Drosophila melanogaster RpI1 (DNA-directed RNA polymerase I subunit RPA1) [P91875]

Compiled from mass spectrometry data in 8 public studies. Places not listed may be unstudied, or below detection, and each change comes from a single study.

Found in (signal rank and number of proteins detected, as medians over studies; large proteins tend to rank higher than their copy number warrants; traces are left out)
S2R+ cells [no. 630 of 4200 (1 study)]
prepupa [no. 3600 of 6900 (1 study)]
larva [no. 3100 of 5000 (1 study)]

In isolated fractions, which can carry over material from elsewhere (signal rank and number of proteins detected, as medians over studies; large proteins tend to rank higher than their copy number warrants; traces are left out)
Kc167 cells, nucleus [no. 730 of 3600 (1 study)]
embryo, nucleus [no. 850 of 3600 (1 study)]

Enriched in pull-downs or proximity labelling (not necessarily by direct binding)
anti-GFP pull-downs from ovaries of transgenic Drosophila melanogaster flies; Vasa-GFP pull-down vs GFP alone: quantified only in Vasa (n=3)
anti-FLAG pull-downs from Drosophila melanogaster ovaries; H2A.Z-FlagHA pull-down vs control pull-down: quantified only in H2A.Z bait (n=3)
oligo-dT polyA+ RNA pull-downs from Drosophila S2 cells; formaldehyde crosslinked vs non-crosslinked: 10x (n=3)
nucleic acid affinity pull-downs from lysates of Drosophila melanogaster S2 cells; double-stranded ISD vs single-stranded ISD DNA: 10x (n=3)